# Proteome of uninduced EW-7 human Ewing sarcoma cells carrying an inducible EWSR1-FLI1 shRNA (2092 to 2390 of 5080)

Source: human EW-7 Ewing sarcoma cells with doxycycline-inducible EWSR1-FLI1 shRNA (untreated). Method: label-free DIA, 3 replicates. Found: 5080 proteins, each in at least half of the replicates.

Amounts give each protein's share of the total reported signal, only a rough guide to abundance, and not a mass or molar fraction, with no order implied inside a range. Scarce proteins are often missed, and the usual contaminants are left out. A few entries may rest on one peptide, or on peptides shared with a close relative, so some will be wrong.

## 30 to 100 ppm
Gene,Accession,Description
ABCF3,Q9NUQ8,ATP-binding cassette sub-family F member 3
ABHD10,Q9NUJ1,"Palmitoyl-protein thioesterase ABHD10, mitochondrial"
ABI1,Q8IZP0,Abl interactor 1
ACACA,Q13085,Acetyl-CoA carboxylase 1
ACSL1,P33121,Long-chain-fatty-acid--CoA ligase 1
ACTR1B,P42025,Beta-centractin
ADCK2,Q7Z695,Uncharacterized aarF domain-containing protein kinase 2
ADO,Q96SZ5,2-aminoethanethiol dioxygenase
ADPRS,Q9NX46,ADP-ribosylhydrolase ARH3
AGK,Q53H12,"Acylglycerol kinase, mitochondrial"
AGO2,Q9UKV8,Protein argonaute-2
AIDA,Q96BJ3,"Axin interactor, dorsalization-associated protein"
AKAP8,O43823,A-kinase anchor protein 8
ALDH4A1,P30038,"Delta-1-pyrroline-5-carboxylate dehydrogenase, mitochondrial"
ANKLE2,Q86XL3,Ankyrin repeat and LEM domain-containing protein 2
ARF5,P84085,ADP-ribosylation factor 5
ARFIP1,P53367,Arfaptin-1
ARID2,Q68CP9,AT-rich interactive domain-containing protein 2
ARIH2,O95376,E3 ubiquitin-protein ligase ARIH2
ARL2,P36404,ADP-ribosylation factor-like protein 2
ARL6IP4,Q66PJ3,ADP-ribosylation factor-like protein 6-interacting protein 4
ARMCX3,Q9UH62,Armadillo repeat-containing X-linked protein 3
ATAD1,Q8NBU5,Outer mitochondrial transmembrane helix translocase
ATG16L1,Q676U5,Autophagy-related protein 16-1
ATP2B1,P20020,Plasma membrane calcium-transporting ATPase 1
ATP6V1G1,O75348,V-type proton ATPase subunit G 1
ATP6V1H,Q9UI12,V-type proton ATPase subunit H
BAG3,O95817,BAG family molecular chaperone regulator 3
BARD1,Q99728,BRCA1-associated RING domain protein 1
BID,P55957,BH3-interacting domain death agonist
BIN3,Q9NQY0,Bridging integrator 3
BPTF,Q12830,Nucleosome-remodeling factor subunit BPTF
BROX,Q5VW32,BRO1 domain-containing protein BROX
CCDC6,Q16204,Coiled-coil domain-containing protein 6
CCDC86,Q9H6F5,Coiled-coil domain-containing protein 86
CCNT1,O60563,Cyclin-T1
CDC27,P30260,Cell division cycle protein 27 homolog
CDK5,Q00535,Cyclin-dependent kinase 5
CEP192,Q8TEP8,Centrosomal protein of 192 kDa
CERS2,Q96G23,Ceramide synthase 2
CHCHD3,Q9NX63,MICOS complex subunit MIC19
CHD5,Q8TDI0,Chromodomain-helicase-DNA-binding protein 5
CHLSN,Q9BRJ6,Protein cholesin
CHMP5,Q9NZZ3,Charged multivesicular body protein 5
CLINT1,Q14677,Clathrin interactor 1
CLPB,Q9H078,Mitochondrial disaggregase
CMAS,Q8NFW8,N-acylneuraminate cytidylyltransferase
CNOT3,O75175,CCR4-NOT transcription complex subunit 3
COIL,P38432,Coilin
COL6A3,P12111,Collagen alpha-3(VI) chain
COPG2,Q9UBF2,Coatomer subunit gamma-2
CYB5A,P00167,Cytochrome b5
CYP4F22,Q6NT55,Ultra-long-chain fatty acid omega-hydroxylase
DCK,P27707,Deoxycytidine kinase
DCTPP1,Q9H773,dCTP pyrophosphatase 1
DDRGK1,Q96HY6,DDRGK domain-containing protein 1
DDX3Y,O15523,ATP-dependent RNA helicase DDX3Y
DDX56,Q9NY93,Probable ATP-dependent RNA helicase DDX56
DERA,Q9Y315,Deoxyribose-phosphate aldolase
DGKZ,Q13574,Diacylglycerol kinase zeta
DHRS1,Q96LJ7,Dehydrogenase/reductase SDR family member 1
DHX34,Q14147,Probable ATP-dependent RNA helicase DHX34
DLC1,Q96QB1,Rho GTPase-activating protein 7
DNAJC2,Q99543,DnaJ homolog subfamily C member 2
DNMT3A,Q9Y6K1,DNA (cytosine-5)-methyltransferase 3A
DNPH1,O43598,5-hydroxymethyl-dUMP N-hydrolase
DPF2,Q92785,Zinc finger protein ubi-d4
DPP7,Q9UHL4,Dipeptidyl peptidase 2
DSG2,Q14126,Desmoglein-2
DUS3L,Q96G46,tRNA-dihydrouridine(47) synthase [NAD(P)(+)]-like
EBP,Q15125,"3-beta-hydroxysteroid-Delta(8),Delta(7)-isomerase"
ECHDC1,Q9NTX5,Ethylmalonyl-CoA decarboxylase
EFNB1,P98172,Ephrin-B1
EMG1,Q92979,Ribosomal RNA small subunit methyltransferase NEP1
EML4,Q9HC35,Echinoderm microtubule-associated protein-like 4
EPS15,P42566,Epidermal growth factor receptor substrate 15
ERF,P50548,ETS domain-containing transcription factor ERF
ERLIN1,O75477,Erlin-1
ETFDH,Q16134,"Electron transfer flavoprotein-ubiquinone oxidoreductase, mitochondrial"
EXOC4,Q96A65,Exocyst complex component 4
EXOC7,Q9UPT5,Exocyst complex component 7
EXOSC7,Q15024,Exosome complex component RRP42
FAM120B,Q96EK7,Constitutive coactivator of peroxisome proliferator-activated receptor gamma
FANCI,Q9NVI1,Fanconi anemia group I protein
FARP1,Q9Y4F1,"FERM, ARHGEF and pleckstrin domain-containing protein 1"
FERMT3,Q86UX7,Fermitin family homolog 3
FHL1,Q13642,Four and a half LIM domains protein 1
FLOT2,Q14254,Flotillin-2
FN3KRP,Q9HA64,Ketosamine-3-kinase
FXR2,P51116,RNA-binding protein FXR2
GBP5,Q96PP8,Guanylate-binding protein 5
GEMIN4,P57678,Gem-associated protein 4
GGH,Q92820,Gamma-glutamyl hydrolase
GMPPB,Q9Y5P6,Mannose-1-phosphate guanylyltransferase catalytic subunit beta
GNPNAT1,Q96EK6,Glucosamine 6-phosphate N-acetyltransferase
HAGH,Q16775,"Hydroxyacylglutathione hydrolase, mitochondrial"
HECTD3,Q5T447,E3 ubiquitin-protein ligase HECTD3
HEXA,P06865,Beta-hexosaminidase subunit alpha
HEXB,P07686,Beta-hexosaminidase subunit beta
HIBADH,P31937,"3-hydroxyisobutyrate dehydrogenase, mitochondrial"
HINT1,P49773,Adenosine 5'-monophosphoramidase HINT1
HK1,P19367,Hexokinase-1
HLA-G,P17693,"HLA class I histocompatibility antigen, alpha chain G"
HMOX2,P30519,Heme oxygenase 2
HSD17B12,Q53GQ0,Very-long-chain 3-oxoacyl-CoA reductase
IDH3A,P50213,"Isocitrate dehydrogenase [NAD] subunit alpha, mitochondrial"
IFT25,Q9Y547,Intraflagellar transport protein 25 homolog
IGF2BP2,Q9Y6M1,Insulin-like growth factor 2 mRNA-binding protein 2
ILK,Q13418,Scaffold protein ILK
ILKAP,Q9H0C8,Integrin-linked kinase-associated serine/threonine phosphatase 2C
IMPA1,P29218,Inositol monophosphatase 1
INPPL1,O15357,"Phosphatidylinositol 3,4,5-trisphosphate 5-phosphatase 2"
INTS1,Q8N201,Integrator complex subunit 1
IPO11,Q9UI26,Importin-11
IQGAP2,Q13576,Ras GTPase-activating-like protein IQGAP2
IRS2,Q9Y4H2,Insulin receptor substrate 2
ISG20L2,Q9H9L3,Interferon-stimulated 20 kDa exonuclease-like 2
IST1,P53990,IST1 homolog
KAT7,O95251,Histone acetyltransferase KAT7
KIF20A,O95235,Kinesin-like protein KIF20A
KIFC1,Q9BW19,Kinesin-like protein KIFC1
KRR1,Q13601,KRR1 small subunit processome component homolog
KYAT3,Q6YP21,Kynurenine--oxoglutarate transaminase 3
LEMD3,Q9Y2U8,Inner nuclear membrane protein Man1
LIN7C,Q9NUP9,Protein lin-7 homolog C
LRPAP1,P30533,Alpha-2-macroglobulin receptor-associated protein
LRRC40,Q9H9A6,Leucine-rich repeat-containing protein 40
LRRC41,Q15345,Leucine-rich repeat-containing protein 41
LZIC,Q8WZA0,Protein LZIC
MAK16,Q9BXY0,Protein MAK16 homolog
MAN1A2,O60476,"Mannosyl-oligosaccharide 1,2-alpha-mannosidase IB"
MAPK14,Q16539,Mitogen-activated protein kinase 14
MARK2,Q7KZI7,Serine/threonine-protein kinase MARK2
MECP2,P51608,Methyl-CpG-binding protein 2
MIF4GD,A9UHW6,MIF4G domain-containing protein
MMUT,P22033,"Methylmalonyl-CoA mutase, mitochondrial"
MOB4,Q9Y3A3,MOB-like protein phocein
MORF4L1,Q9UBU8,Mortality factor 4-like protein 1
MPDU1,O75352,Mannose-P-dolichol utilization defect 1 protein
MPRIP,Q6WCQ1,Myosin phosphatase Rho-interacting protein
MRI1,Q9BV20,Methylthioribose-1-phosphate isomerase
MRPL13,Q9BYD1,Large ribosomal subunit protein uL13m
MRPL15,Q9P015,Large ribosomal subunit protein uL15m
MRPL23,Q16540,Large ribosomal subunit protein uL23m
MRPL3,P09001,Large ribosomal subunit protein uL3m
MRPL38,Q96DV4,Large ribosomal subunit protein mL38
MRPL44,Q9H9J2,Large ribosomal subunit protein mL44
MRPL46,Q9H2W6,Large ribosomal subunit protein mL46
MRPL58,Q14197,Large ribosomal subunit protein mL62
MRPL9,Q9BYD2,Large ribosomal subunit protein bL9m
MRPS27,Q92552,Small ribosomal subunit protein mS27
MRPS5,P82675,Small ribosomal subunit protein uS5m
MRPS7,Q9Y2R9,Small ribosomal subunit protein uS7m
MTX2,O75431,Metaxin-2
MXRA7,P84157,Matrix-remodeling-associated protein 7
MYO9B,Q13459,Unconventional myosin-IXb
NAB2,Q15742,NGFI-A-binding protein 2
NDUFB5,O43674,"NADH dehydrogenase [ubiquinone] 1 beta subcomplex subunit 5, mitochondrial"
NDUFV2,P19404,"NADH dehydrogenase [ubiquinone] flavoprotein 2, mitochondrial"
NELFA,Q9H3P2,Negative elongation factor A
NEMF,O60524,Ribosome quality control complex subunit NEMF
NFS1,Q9Y697,Cysteine desulfurase
NHERF1,O14745,Na(+)/H(+) exchange regulatory cofactor NHE-RF1
NOC4L,Q9BVI4,Nucleolar complex protein 4 homolog
NOL10,Q9BSC4,Nucleolar protein 10
NOL6,Q9H6R4,Nucleolar protein 6
NSA2,O95478,Ribosome biogenesis protein NSA2 homolog
NT5DC2,Q9H857,5'-nucleotidase domain-containing protein 2
NUDCD3,Q8IVD9,NudC domain-containing protein 3
NUP85,Q9BW27,Nuclear pore complex protein Nup85
P3H1,Q32P28,Prolyl 3-hydroxylase 1
PADI2,Q9Y2J8,Protein-arginine deiminase type-2
PAK4,O96013,Serine/threonine-protein kinase PAK 4
PALS2,Q9NZW5,Protein PALS2
PANK4,Q9NVE7,4'-phosphopantetheine phosphatase
PARN,O95453,Poly(A)-specific ribonuclease PARN
PBX2,P40425,Pre-B-cell leukemia transcription factor 2
PCCA,P05165,"Propionyl-CoA carboxylase alpha chain, mitochondrial"
PCLO,Q9Y6V0,Protein piccolo
PDCD10,Q9BUL8,Programmed cell death protein 10
PDHX,O00330,"Pyruvate dehydrogenase protein X component, mitochondrial"
PDPR,Q8NCN5,"Pyruvate dehydrogenase phosphatase regulatory subunit, mitochondrial"
PEF1,Q9UBV8,Peflin
PGM3,O95394,Phosphoacetylglucosamine mutase
PIP4K2B,P78356,Phosphatidylinositol 5-phosphate 4-kinase type-2 beta
PNPT1,Q8TCS8,"Polyribonucleotide nucleotidyltransferase 1, mitochondrial"
POFUT1,Q9H488,GDP-fucose protein O-fucosyltransferase 1
POLA1,P09884,DNA polymerase alpha catalytic subunit
POLR1B,Q9H9Y6,DNA-directed RNA polymerase I subunit RPA2
POLR2C,P19387,DNA-directed RNA polymerase II subunit RPB3
POLR2H,P52434,"DNA-directed RNA polymerases I, II, and III subunit RPABC3"
PON2,Q15165,Serum paraoxonase/arylesterase 2
PPIH,O43447,Peptidyl-prolyl cis-trans isomerase H
PPIP5K2,O43314,Inositol hexakisphosphate and diphosphoinositol-pentakisphosphate kinase 2
PPP4R2,Q9NY27,Serine/threonine-protein phosphatase 4 regulatory subunit 2
PPP6C,O00743,Serine/threonine-protein phosphatase 6 catalytic subunit
PPP6R1,Q9UPN7,Serine/threonine-protein phosphatase 6 regulatory subunit 1
PREB,Q9HCU5,Guanine nucleotide-exchange factor SEC12
PRP4K,Q13523,Serine/threonine-protein kinase PRP4 homolog
PRPS2,P11908,Ribose-phosphate pyrophosphokinase 2
PRRC1,Q96M27,Protein PRRC1
PSMD10,O75832,26S proteasome non-ATPase regulatory subunit 10
PSMD5,Q16401,26S proteasome non-ATPase regulatory subunit 5
PTBP3,O95758,Polypyrimidine tract-binding protein 3
PTPN13,Q12923,Tyrosine-protein phosphatase non-receptor type 13
PTRH2,Q9Y3E5,"Peptidyl-tRNA hydrolase 2, mitochondrial"
PUM1,Q14671,Pumilio homolog 1
PWP2,Q15269,Periodic tryptophan protein 2 homolog
PYCARD,Q9ULZ3,Apoptosis-associated speck-like protein containing a CARD
QPRT,Q15274,Nicotinate-nucleotide pyrophosphorylase [carboxylating]
RAB5A,P20339,Ras-related protein Rab-5A
RAB6A,P20340,Ras-related protein Rab-6A
RAP1B,P61224,Ras-related protein Rap-1b
RBM10,P98175,RNA-binding protein 10
RBM15,Q96T37,RNA-binding protein 15
RBM17,Q96I25,Splicing factor 45
RBM22,Q9NW64,Pre-mRNA-splicing factor RBM22
RBM4,Q9BWF3,RNA-binding protein 4
RBM5,P52756,RNA-binding protein 5
RCL1,Q9Y2P8,RNA 3'-terminal phosphate cyclase-like protein
RHOT2,Q8IXI1,Mitochondrial Rho GTPase 2
RIDA,P52758,2-iminobutanoate/2-iminopropanoate deaminase
RIN1,Q13671,Ras and Rab interactor 1
RMDN3,Q96TC7,Regulator of microtubule dynamics protein 3
RNASEH2A,O75792,Ribonuclease H2 subunit A
RNF20,Q5VTR2,E3 ubiquitin-protein ligase BRE1A
ROCK2,O75116,Rho-associated protein kinase 2
RPP30,P78346,Ribonuclease P protein subunit p30
RPS28,P62857,Small ribosomal subunit protein eS28
RPTOR,Q8N122,Regulatory-associated protein of mTOR
RTF2,Q9BY42,Replication termination factor 2
RTN3,O95197,Reticulon-3
RUFY1,Q96T51,RUN and FYVE domain-containing protein 1
S100A11,P31949,Protein S100-A11
SAMHD1,Q9Y3Z3,Deoxynucleoside triphosphate triphosphohydrolase SAMHD1
SBDS,Q9Y3A5,Ribosome maturation protein SBDS
SCAF11,Q99590,Protein SCAF11
SCAF8,Q9UPN6,SR-related and CTD-associated factor 8
SCYL1,Q96KG9,N-terminal kinase-like protein
SEC11A,P67812,Signal peptidase complex catalytic subunit SEC11A
SELENOO,Q9BVL4,"Protein adenylyltransferase SelO, mitochondrial"
SEPTIN11,Q9NVA2,Septin-11
SF3B6,Q9Y3B4,Splicing factor 3B subunit 6
SLC27A4,Q6P1M0,Long-chain fatty acid transport protein 4
SLIRP,Q9GZT3,"SRA stem-loop-interacting RNA-binding protein, mitochondrial"
SNX27,Q96L92,Sorting nexin-27
SORL1,Q92673,Sortilin-related receptor
SPCS3,P61009,Signal peptidase complex subunit 3
SPN,P16150,Leukosialin
SRPK1,Q96SB4,SRSF protein kinase 1
STAT2,P52630,Signal transducer and activator of transcription 2
STX11,O75558,Syntaxin-11
STXBP2,Q15833,Syntaxin-binding protein 2
SUCLG2,Q96I99,"Succinate--CoA ligase [GDP-forming] subunit beta, mitochondrial"
SYMPK,Q92797,Symplekin
TACO1,Q9BSH4,Translational activator of cytochrome c oxidase 1
TANC1,Q9C0D5,Protein TANC1
TAOK1,Q7L7X3,Serine/threonine-protein kinase TAO1
TAP2,Q03519,Antigen peptide transporter 2
TBL2,Q9Y4P3,Transducin beta-like protein 2
TBR1,Q16650,T-box brain protein 1
TFCP2,Q12800,Alpha-globin transcription factor CP2
TFIP11,Q9UBB9,Tuftelin-interacting protein 11
TGFBR1,P36897,TGF-beta receptor type-1
THEM6,Q8WUY1,Protein THEM6
THOC1,Q96FV9,THO complex subunit 1
TMED2,Q15363,Transmembrane emp24 domain-containing protein 2
TMEM109,Q9BVC6,Voltage-gated monoatomic cation channel TMEM109
TMEM165,Q9HC07,Putative divalent cation/proton antiporter TMEM165
TMEM205,Q6UW68,Transmembrane protein 205
TNRC6A,Q8NDV7,Trinucleotide repeat-containing gene 6A protein
TPX2,Q9ULW0,Targeting protein for Xklp2
TRIM16,O95361,Tripartite motif-containing protein 16
TRIP13,Q15645,Pachytene checkpoint protein 2 homolog
TRNT1,Q96Q11,"CCA tRNA nucleotidyltransferase 1, mitochondrial"
TRRAP,Q9Y4A5,Transformation/transcription domain-associated protein
UBR5,O95071,E3 ubiquitin-protein ligase UBR5
UBXN7,O94888,UBX domain-containing protein 7
UFSP2,Q9NUQ7,Ufm1-specific protease 2
UGP2,Q16851,UTP--glucose-1-phosphate uridylyltransferase
UTP4,Q969X6,U3 small nucleolar RNA-associated protein 4 homolog
VAC14,Q08AM6,Protein VAC14 homolog
VHL,P40337,von Hippel-Lindau disease tumor suppressor
VPS26B,Q4G0F5,Vacuolar protein sorting-associated protein 26B
VPS36,Q86VN1,Vacuolar protein-sorting-associated protein 36
VRK2,Q86Y07,Serine/threonine-protein kinase VRK2
VTA1,Q9NP79,Vacuolar protein sorting-associated protein VTA1 homolog
WASHC4,Q2M389,WASH complex subunit 4
WDR11,Q9BZH6,WD repeat-containing protein 11
WDR33,Q9C0J8,pre-mRNA 3' end processing protein WDR33
WHRN,Q9P202,Whirlin
XAB2,Q9HCS7,Pre-mRNA-splicing factor SYF1
YKT6,O15498,Synaptobrevin homolog YKT6
YRDC,Q86U90,Threonylcarbamoyl-AMP synthase
ZC3H18,Q86VM9,Zinc finger CCCH domain-containing protein 18
ZC3H4,Q9UPT8,Zinc finger CCCH domain-containing protein 4
ZNF131,P52739,Zinc finger protein 131
ZNF766,Q5HY98,Zinc finger protein 766
ZPR1,O75312,Zinc finger protein ZPR1